Title: IgG1 – Ig kappa chain V-II region 26-10 in Mus musculus

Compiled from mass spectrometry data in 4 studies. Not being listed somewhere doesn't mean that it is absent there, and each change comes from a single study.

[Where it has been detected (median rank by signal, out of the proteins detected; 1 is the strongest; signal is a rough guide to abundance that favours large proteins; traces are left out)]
• synovial fluid: #1000 of 2000 (1 study)
• adipose tissue: #2600 of 6500 (1 study)

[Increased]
• liver-specific Uox knockout vs control — kidney of mice with hepatocyte-specific Uox deletion and control mice — 1.7× (n=6)
• bleomycin-induced fibrosis at day 28 vs healthy day 0 — lung tissue of mice — 2.4× (n=4)